== tdk – Thymidine kinase, Bacillus subtilis [Q03221] ==

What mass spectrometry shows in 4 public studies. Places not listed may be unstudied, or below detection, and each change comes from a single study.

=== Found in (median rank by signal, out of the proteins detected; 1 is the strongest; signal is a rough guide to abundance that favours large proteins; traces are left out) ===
  cultured cells: no. 1000 of 1800 (2 studies)

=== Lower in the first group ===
  3% ethanol (60 min) vs untreated, in stressosome deletion strain, in Bacillus subtilis PY79 cells with clean deletion of rsbRA-rsbS and all other stressosome components: 1.7× (n=3)
  20 h vs 8 h of biofilm growth, in pellicle biofilm of Bacillus subtilis NCIB 3610: 8.5× (n=3)
  32 h vs 8 h of biofilm growth, in pellicle biofilm of Bacillus subtilis NCIB 3610: 4.5× (n=3)